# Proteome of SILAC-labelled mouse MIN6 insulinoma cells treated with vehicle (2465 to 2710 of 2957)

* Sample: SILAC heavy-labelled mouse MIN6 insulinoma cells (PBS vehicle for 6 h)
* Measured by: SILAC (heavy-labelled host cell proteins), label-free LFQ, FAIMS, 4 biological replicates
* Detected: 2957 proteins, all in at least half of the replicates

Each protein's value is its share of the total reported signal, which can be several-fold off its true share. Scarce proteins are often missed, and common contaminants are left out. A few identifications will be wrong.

* Taok1 (Serine/threonine-protein kinase TAO1); 17 ppm
* Yipf6 (Protein YIPF6); 17 ppm, detected in 2 of 4
* Wdr91 (WD repeat-containing protein 91); 17 ppm
* 5730455P16Rik (Protein Njmu-R1); 17 ppm
* Setd7 (Histone-lysine N-methyltransferase SETD7); 17 ppm, detected in 3 of 4
* Nudt11/Nudt10 (Diphosphoinositol polyphosphate phosphohydrolase 3-beta); 17 ppm, detected in 2 of 4
* Man1a2 (Mannosyl-oligosaccharide 1,2-alpha-mannosidase IB); 17 ppm
* Pelp1 (Proline-, glutamic acid- and leucine-rich protein 1); 17 ppm, detected in 3 of 4
* Rbm15 (RNA-binding protein 15); 17 ppm
* Commd3 (COMM domain-containing protein 3); 17 ppm
* Dnttip2 (Deoxynucleotidyltransferase terminal-interacting protein 2); 17 ppm, detected in 3 of 4
* Meltf (Melanotransferrin); 17 ppm, detected in 3 of 4
* Bcl2l13 (Bcl-2-like protein 13); 17 ppm, detected in 3 of 4
* Atxn2 (Ataxin-2); 17 ppm
* Ublcp1 (Ubiquitin-like domain-containing CTD phosphatase 1); 17 ppm, detected in 3 of 4
* Psmd10 (26S proteasome non-ATPase regulatory subunit 10); 17 ppm
* Khdrbs3 (KH domain-containing, RNA-binding, signal transduction-associated protein 3); 17 ppm, detected in 2 of 4
* Rhpn2 (Rhophilin-2); 17 ppm
* Ndufaf1 (Complex I intermediate-associated protein 30, mitochondrial); 17 ppm
* Ptges2 (Prostaglandin E synthase 2); 17 ppm, detected in 3 of 4
* Ep300 (Histone acetyltransferase p300); 17 ppm, detected in 3 of 4
* Exoc1 (Exocyst complex component 1); 17 ppm, detected in 3 of 4
* Nr3c1 (Glucocorticoid receptor); 17 ppm
* Dkc1 (H/ACA ribonucleoprotein complex subunit DKC1); 17 ppm, detected in 3 of 4
* Fut8 (Alpha-(1,6)-fucosyltransferase); 17 ppm, detected in 3 of 4
* Mcrip1 (Mapk-regulated corepressor-interacting protein 1); 17 ppm, detected in 2 of 4
* Cnot10 (CCR4-NOT transcription complex subunit 10); 17 ppm
* Rif1 (Telomere-associated protein RIF1); 17 ppm
* Ube2h (Ubiquitin-conjugating enzyme E2 H); 17 ppm
* Zc3h11a (Zinc finger CCCH domain-containing protein 11A); 17 ppm
* Bcar1 (Breast cancer anti-estrogen resistance protein 1); 17 ppm, detected in 3 of 4
* Gramd1a (Protein Aster-A); 17 ppm
* Eif2b5 (Translation initiation factor eIF2B subunit epsilon); 17 ppm, detected in 2 of 4
* Rnf114 (E3 ubiquitin-protein ligase RNF114); 16 ppm
* Cmpk2 (UMP-CMP kinase 2, mitochondrial); 16 ppm, detected in 3 of 4
* Synpr (Synaptoporin); 16 ppm
* Nek9 (Serine/threonine-protein kinase Nek9); 16 ppm, detected in 3 of 4
* Fam50a (Protein FAM50A); 16 ppm, detected in 2 of 4
* Ecsit (Evolutionarily conserved signaling intermediate in Toll pathway, mitochondrial); 16 ppm
* Qpctl (Glutaminyl-peptide cyclotransferase-like protein); 16 ppm, detected in 2 of 4
* Mbd2 (Methyl-CpG-binding domain protein 2); 16 ppm, detected in 3 of 4
* Tmlhe (Trimethyllysine dioxygenase, mitochondrial); 16 ppm, detected in 3 of 4
* Abhd15 (Protein ABHD15); 16 ppm, detected in 2 of 4
* Api5 (Apoptosis inhibitor 5); 16 ppm, detected in 2 of 4
* Gtf3c4 (General transcription factor 3C polypeptide 4); 16 ppm
* Acbd6 (Acyl-CoA-binding domain-containing protein 6); 16 ppm
* Ap1s2 (AP-1 complex subunit sigma-2); 16 ppm, detected in 2 of 4
* H2-D1 (H-2 class I histocompatibility antigen, D-B alpha chain); 16 ppm, detected in 2 of 4
* Dhx36 (ATP-dependent DNA/RNA helicase DHX36); 16 ppm, detected in 3 of 4
* Phf6 (PHD finger protein 6); 16 ppm, detected in 3 of 4
* Terf2 (Telomeric repeat-binding factor 2); 16 ppm
* Pdcd11 (Protein RRP5 homolog); 16 ppm, detected in 3 of 4
* Lpin1 (Phosphatidate phosphatase LPIN1); 16 ppm
* Snx30 (Sorting nexin-30); 16 ppm, detected in 3 of 4
* Mpi (Mannose-6-phosphate isomerase); 16 ppm, detected in 3 of 4
* Abhd14b (Putative protein-lysine deacylase ABHD14B); 16 ppm, detected in 2 of 4
* Slc44a1 (Choline transporter-like protein 1); 16 ppm, detected in 3 of 4
* Zc3h14 (Zinc finger CCCH domain-containing protein 14); 16 ppm, detected in 3 of 4
* Mettl26 (Methyltransferase-like 26); 16 ppm, detected in 2 of 4
* Gpsm1 (G-protein-signaling modulator 1); 16 ppm, detected in 3 of 4
* Gtpbp4 (GTP-binding protein 4); 16 ppm
* Nup43 (Nucleoporin Nup43); 16 ppm, detected in 2 of 4
* Ccdc88a (Girdin); 16 ppm, detected in 3 of 4
* Dyrk1a/Dyrk1b (Dual specificity tyrosine-phosphorylation-regulated kinase 1A); 16 ppm
* Deptor (DEP domain-containing mTOR-interacting protein); 16 ppm
* Pogz (Pogo transposable element with ZNF domain); 16 ppm
* Smcr8 (Guanine nucleotide exchange protein SMCR8); 16 ppm
* Ankh (Mineralization regulator ANKH); 16 ppm
* Prp4k (Serine/threonine-protein kinase PRP4 homolog); 16 ppm
* Zpr1 (Zinc finger protein ZPR1); 15 ppm
* Slc12a2 (Solute carrier family 12 member 2); 15 ppm
* Mrps30 (Large ribosomal subunit protein mL65); 15 ppm, detected in 3 of 4
* Hsdl2 (Hydroxysteroid dehydrogenase-like protein 2); 15 ppm, detected in 3 of 4
* Fam234b (Protein FAM234B); 15 ppm, detected in 3 of 4
* Fbxo22 (F-box only protein 22); 15 ppm, detected in 2 of 4
* Rab37 (Ras-related protein Rab-37); 15 ppm
* Pold3 (DNA polymerase delta subunit 3); 15 ppm, detected in 3 of 4
* Adprs (ADP-ribosylhydrolase ARH3); 15 ppm, detected in 3 of 4
* Plin2 (Perilipin-2); 15 ppm, detected in 3 of 4
* Apool (MICOS complex subunit Mic27); 15 ppm, detected in 2 of 4
* Nup88 (Nuclear pore complex protein Nup88); 15 ppm
* Hars2 (Histidine--tRNA ligase, mitochondrial); 15 ppm
* Map3k15 (Mitogen-activated protein kinase kinase kinase 15); 15 ppm, detected in 3 of 4
* Kpna2 (Importin subunit alpha-1); 15 ppm, detected in 2 of 4
* Pex1 (Peroxisomal ATPase PEX1); 15 ppm, detected in 3 of 4
* Elmo1 (Engulfment and cell motility protein 1); 15 ppm
* Rfc4 (Replication factor C subunit 4); 15 ppm, detected in 2 of 4
* Larp4 (La-related protein 4); 15 ppm, detected in 3 of 4
* Dcp1a (mRNA-decapping enzyme 1A); 15 ppm
* Cmip (C-Maf-inducing protein); 15 ppm
* Ppp3ca (Protein phosphatase 3 catalytic subunit alpha); 15 ppm, detected in 3 of 4
* Celf2 (CUGBP Elav-like family member 2); 15 ppm
* Pgs1 (CDP-diacylglycerol--glycerol-3-phosphate 3-phosphatidyltransferase, mitochondrial); 15 ppm, detected in 3 of 4
* Khdc4 (KH homology domain-containing protein 4); 15 ppm
* Rbm47 (RNA-binding protein 47); 15 ppm, detected in 2 of 4
* Lmf1 (Lipase maturation factor 1); 15 ppm, detected in 2 of 4
* Mdc1 (Mediator of DNA damage checkpoint protein 1); 15 ppm
* Ppp1r9b (Neurabin-2); 15 ppm, detected in 2 of 4
* Cntnap1 (Contactin-associated protein 1); 15 ppm
* Ptprf (Receptor-type tyrosine-protein phosphatase F); 15 ppm
* Ppp6r1 (Serine/threonine-protein phosphatase 6 regulatory subunit 1); 15 ppm, detected in 2 of 4
* Necap1 (Adaptin ear-binding coat-associated protein 1); 15 ppm, detected in 2 of 4
* Tex2 (Testis-expressed protein 2); 15 ppm
* Brd3 (Bromodomain-containing protein 3); 15 ppm
* Snap23 (Synaptosomal-associated protein 23); 14 ppm, detected in 2 of 4
* Mix23 (Protein MIX23); 14 ppm, detected in 2 of 4
* Dbr1 (Lariat debranching enzyme); 14 ppm, detected in 2 of 4
* Ubl4a (Ubiquitin-like protein 4A); 14 ppm, detected in 2 of 4
* Pak1ip1 (p21-activated protein kinase-interacting protein 1); 14 ppm
* Erc1 (ELKS/Rab6-interacting/CAST family member 1); 14 ppm, detected in 3 of 4
* Dpagt1 (UDP-N-acetylglucosamine--dolichyl-phosphate N-acetylglucosaminephosphotransferase); 14 ppm, detected in 3 of 4
* Alg5 (Dolichyl-phosphate beta-glucosyltransferase); 14 ppm, detected in 3 of 4
* Septin3 (Neuronal-specific septin-3); 14 ppm, detected in 3 of 4
* Insm1 (Insulinoma-associated protein 1); 14 ppm
* Acsl6 (Long-chain-fatty-acid--CoA ligase 6); 14 ppm, detected in 2 of 4
* Cc2d1b (Coiled-coil and C2 domain-containing protein 1B); 14 ppm, detected in 3 of 4
* Sarm1 (NAD(+) hydrolase SARM1); 14 ppm, detected in 3 of 4
* Dhodh (Dihydroorotate dehydrogenase (quinone), mitochondrial); 14 ppm
* Hacd3 (Very-long-chain (3R)-3-hydroxyacyl-CoA dehydratase 3); 14 ppm, detected in 2 of 4
* Exosc1 (Exosome complex component CSL4); 14 ppm, detected in 3 of 4
* Mprip (Myosin phosphatase Rho-interacting protein); 14 ppm
* Ube2s (Ubiquitin-conjugating enzyme E2 S); 14 ppm, detected in 2 of 4
* Maip1 (m-AAA protease-interacting protein 1, mitochondrial); 14 ppm, detected in 2 of 4
* Ugdh (UDP-glucose 6-dehydrogenase); 14 ppm, detected in 2 of 4
* Entpd3 (Ectonucleoside triphosphate diphosphohydrolase 3); 14 ppm, detected in 3 of 4
* Mrpl1 (Large ribosomal subunit protein uL1m); 14 ppm, detected in 3 of 4
* Atp8a1 (Phospholipid-transporting ATPase IA); 14 ppm, detected in 3 of 4
* Arhgef11 (Rho guanine nucleotide exchange factor 11); 14 ppm, detected in 3 of 4
* Crkl (Crk-like protein); 14 ppm, detected in 3 of 4
* Memo1 (Protein MEMO1); 14 ppm, detected in 2 of 4
* Rem2 (GTP-binding protein REM 2); 14 ppm, detected in 2 of 4
* Mrpl55 (Large ribosomal subunit protein mL55); 14 ppm, detected in 3 of 4
* Phyhip (Phytanoyl-CoA hydroxylase-interacting protein); 14 ppm, detected in 3 of 4
* Wdr6 (tRNA (34-2'-O)-methyltransferase regulator WDR6); 14 ppm
* Praf2 (PRA1 family protein 2); 13 ppm, detected in 2 of 4
* Ncapd3 (Condensin-2 complex subunit D3); 13 ppm
* S100a4 (Protein S100-A4); 13 ppm, detected in 2 of 4
* Akap8 (A-kinase anchor protein 8); 13 ppm, detected in 2 of 4
* Fsd1 (Fibronectin type III and SPRY domain-containing protein 1); 13 ppm
* Gsk3b (Glycogen synthase kinase-3 beta); 13 ppm, detected in 2 of 4
* Arhgef12 (Rho guanine nucleotide exchange factor 12); 13 ppm
* Nrbp1 (Nuclear receptor-binding protein); 13 ppm, detected in 2 of 4
* Tmem120b (Transmembrane protein 120B); 13 ppm
* Arhgap12 (Rho GTPase-activating protein 12); 13 ppm, detected in 3 of 4
* Dnajc1 (DnaJ homolog subfamily C member 1); 13 ppm
* Dpm3 (Dolichol-phosphate mannosyltransferase subunit 3); 13 ppm, detected in 2 of 4
* Nudt9 (ADP-ribose pyrophosphatase, mitochondrial); 13 ppm, detected in 3 of 4
* Morf4l1 (Mortality factor 4-like protein 1); 13 ppm, detected in 2 of 4
* Syvn1 (E3 ubiquitin-protein ligase synoviolin); 13 ppm
* Pml (Protein PML); 13 ppm, detected in 3 of 4
* Aamp (Angio-associated migratory cell protein); 13 ppm, detected in 2 of 4
* Uck2 (Uridine-cytidine kinase 2); 13 ppm, detected in 2 of 4
* Pttg1ip (Pituitary tumor-transforming gene 1 protein-interacting protein); 13 ppm, detected in 2 of 4
* Nfix (Nuclear factor 1 X-type); 13 ppm
* Aurkb (Aurora kinase B); 13 ppm, detected in 2 of 4
* Ankrd28 (Serine/threonine-protein phosphatase 6 regulatory ankyrin repeat subunit A); 13 ppm, detected in 2 of 4
* Cox20 (Cytochrome c oxidase assembly protein COX20, mitochondrial); 13 ppm, detected in 2 of 4
* Fahd2a (Oxaloacetate tautomerase Fahd2a, mitochondrial); 13 ppm, detected in 2 of 4
* Bsdc1 (BSD domain-containing protein 1); 13 ppm, detected in 2 of 4
* Snap29 (Synaptosomal-associated protein 29); 13 ppm, detected in 2 of 4
* Exoc3 (Exocyst complex component 3); 13 ppm, detected in 2 of 4
* Neil2 (Endonuclease 8-like 2); 13 ppm, detected in 2 of 4
* Nhlrc2 (NHL repeat-containing protein 2); 13 ppm, detected in 2 of 4
* Map2k7 (Dual specificity mitogen-activated protein kinase kinase 7); 12 ppm, detected in 3 of 4
* Hmgb3 (High mobility group protein B3); 12 ppm, detected in 2 of 4
* Lamtor3 (Ragulator complex protein LAMTOR3); 12 ppm, detected in 3 of 4
* IntS13 (Integrator complex subunit 13); 12 ppm, detected in 3 of 4
* Inppl1 (Phosphatidylinositol 3,4,5-trisphosphate 5-phosphatase 2); 12 ppm, detected in 3 of 4
* Stx7 (Syntaxin-7); 12 ppm, detected in 2 of 4
* Hexim1 (Protein HEXIM1); 12 ppm, detected in 2 of 4
* Fnbp4 (Formin-binding protein 4); 12 ppm, detected in 3 of 4
* Septin8 (Septin-8); 12 ppm, detected in 2 of 4
* Trappc2l (Trafficking protein particle complex subunit 2-like protein); 12 ppm, detected in 3 of 4
* Rmdn1 (Regulator of microtubule dynamics protein 1); 12 ppm, detected in 3 of 4
* Myo9b (Unconventional myosin-IXb); 12 ppm
* Fhit (Bis(5'-adenosyl)-triphosphatase); 12 ppm, detected in 3 of 4
* Nptx2 (Neuronal pentraxin-2); 12 ppm, detected in 2 of 4
* Cst3 (Cystatin-C); 12 ppm, detected in 2 of 4
* Nup153 (Nuclear pore complex protein Nup153); 12 ppm, detected in 3 of 4
* Dnajc2 (DnaJ homolog subfamily C member 2); 12 ppm, detected in 3 of 4
* Nuf2 (Kinetochore protein Nuf2); 12 ppm
* Cln6 (Ceroid-lipofuscinosis, neuronal 6); 12 ppm, detected in 2 of 4
* Smc6 (Structural maintenance of chromosomes protein 6); 12 ppm
* Rabgap1 (Rab GTPase-activating protein 1); 12 ppm, detected in 3 of 4
* Sec24a (Protein transport protein Sec24A); 12 ppm, detected in 2 of 4
* Spg21 (Maspardin); 12 ppm, detected in 2 of 4
* Gls2 (Glutaminase liver isoform, mitochondrial); 12 ppm, detected in 2 of 4
* Mrto4 (mRNA turnover protein 4 homolog); 12 ppm, detected in 2 of 4
* Pnpo (Pyridoxine-5'-phosphate oxidase); 12 ppm
* Chtf18 (Chromosome transmission fidelity protein 18 homolog); 12 ppm, detected in 2 of 4
* Safb2 (Scaffold attachment factor B2); 12 ppm, detected in 3 of 4
* Hmox1 (Heme oxygenase 1); 12 ppm, detected in 2 of 4
* Lpp (Lipoma-preferred partner homolog); 12 ppm
* Htt (Huntingtin); 12 ppm, detected in 3 of 4
* Hax1 (HCLS1-associated protein X-1); 12 ppm, detected in 3 of 4
* Tbc1d4 (TBC1 domain family member 4); 12 ppm, detected in 3 of 4
* Tnpo2 (Transportin-2); 12 ppm, detected in 2 of 4
* Synrg (Synergin gamma); 12 ppm
* Xrcc1 (DNA repair protein XRCC1); 12 ppm, detected in 3 of 4
* Bltp3b (Bridge-like lipid transfer protein family member 3B); 12 ppm
* Acp2 (Lysosomal acid phosphatase); 12 ppm, detected in 2 of 4
* Tulp3 (Tubby-related protein 3); 12 ppm, detected in 2 of 4
* Aldoc (Fructose-bisphosphate aldolase C); 11 ppm, detected in 2 of 4
* Mcu (Calcium uniporter protein, mitochondrial); 11 ppm, detected in 2 of 4
* Faah (Fatty-acid amide hydrolase 1); 11 ppm, detected in 2 of 4
* Ube2z (Ubiquitin-conjugating enzyme E2 Z); 11 ppm
* Atg2b (Autophagy-related protein 2 homolog B); 11 ppm, detected in 3 of 4
* Heatr6 (HEAT repeat-containing protein 6); 11 ppm
* Akr1b10 (aldose reductase); 11 ppm, detected in 2 of 4
* Atp11c (Phospholipid-transporting ATPase 11C); 11 ppm, detected in 3 of 4
* Galc (Galactocerebrosidase); 11 ppm, detected in 3 of 4
* Arfip2 (Arfaptin-2); 11 ppm, detected in 2 of 4
* Mapt (Microtubule-associated protein tau); 11 ppm, detected in 2 of 4
* Bax (Apoptosis regulator BAX); 11 ppm, detected in 2 of 4
* Ddx31 (ATP-dependent DNA helicase DDX31); 11 ppm, detected in 3 of 4
* Sqor (Sulfide:quinone oxidoreductase, mitochondrial); 11 ppm, detected in 2 of 4
* Rrp12 (RRP12-like protein); 11 ppm
* Agfg1 (Arf-GAP domain and FG repeat-containing protein 1); 11 ppm, detected in 2 of 4
* Alg3 (Dol-P-Man:Man(5)GlcNAc(2)-PP-Dol alpha-1,3-mannosyltransferase); 11 ppm, detected in 3 of 4
* Kif2c (Kinesin-like protein KIF2C); 11 ppm, detected in 3 of 4
* Tmem163 (Transmembrane protein 163); 11 ppm, detected in 2 of 4
* Ciao3 (Cytosolic iron-sulfur assembly component 3); 11 ppm, detected in 3 of 4
* Tbce (Tubulin-specific chaperone E); 11 ppm, detected in 3 of 4
* Tapbpl (Tapasin-related protein); 11 ppm, detected in 3 of 4
* Lyar (Cell growth-regulating nucleolar protein); 11 ppm, detected in 2 of 4
* Ip6k1 (Inositol hexakisphosphate kinase 1); 11 ppm
* Mri1 (Methylthioribose-1-phosphate isomerase); 11 ppm, detected in 2 of 4
* Tmod2 (Tropomodulin-2); 11 ppm, detected in 2 of 4
* Mrpl39 (Large ribosomal subunit protein mL39); 11 ppm, detected in 2 of 4
* Usp19 (Ubiquitin carboxyl-terminal hydrolase 19); 11 ppm, detected in 3 of 4
* Hectd4 (HECT domain E3 ubiquitin protein ligase 4); 11 ppm, detected in 3 of 4
* Smpd4 (Sphingomyelin phosphodiesterase 4); 11 ppm, detected in 3 of 4
* Pam16 (Mitochondrial import inner membrane translocase subunit TIM16); 11 ppm, detected in 2 of 4
* Trmt10a (tRNA methyltransferase 10 homolog A); 11 ppm, detected in 3 of 4
* Eloa (Elongin-A); 11 ppm, detected in 2 of 4
* Dnajb1 (DnaJ homolog subfamily B member 1); 11 ppm, detected in 2 of 4
* Diaph1 (Protein diaphanous homolog 1); 11 ppm, detected in 3 of 4
* Ciapin1 (Anamorsin); 11 ppm, detected in 2 of 4
* Nfx1 (Transcriptional repressor NF-X1); 11 ppm, detected in 3 of 4
* Macrod1 (ADP-ribose glycohydrolase MACROD1); 11 ppm, detected in 2 of 4
* Fdxr (NADPH:adrenodoxin oxidoreductase, mitochondrial); 10 ppm, detected in 2 of 4
* Pik3c3 (Phosphatidylinositol 3-kinase catalytic subunit type 3); 10 ppm, detected in 3 of 4
* Rpap1 (RNA polymerase II-associated protein 1); 10 ppm, detected in 3 of 4
* Aifm2 (Ferroptosis suppressor protein 1); 10 ppm, detected in 3 of 4
* Ptrhd1 (Putative peptidyl-tRNA hydrolase PTRHD1); 10 ppm, detected in 2 of 4
* Ccm2 (Cerebral cavernous malformations protein 2 homolog); 10 ppm